3-Hydroxybutyrylcarnitine

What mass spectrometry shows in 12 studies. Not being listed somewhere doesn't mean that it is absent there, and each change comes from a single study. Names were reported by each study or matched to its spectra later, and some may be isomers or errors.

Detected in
* blood plasma (Homo sapiens) [4 studies]
* blood serum (Homo sapiens) [2 studies]
* blood plasma (Mus musculus) [2 studies]
* liver (Homo sapiens) [1 study]
* urine (Homo sapiens) [1 study]
* liver (Mus musculus) [1 study]
* hippocampus (Rattus norvegicus) [1 study]

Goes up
* high-fat diet vs chow diet — liver of adult male C57BL/6 mice — 3.3× (n=4)

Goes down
* Crohn disease vs non-IBD controls — serum of adult people — 4.8× (n=20)
* Crohn disease vs ulcerative colitis — serum of adult people — 3.8× (n=20)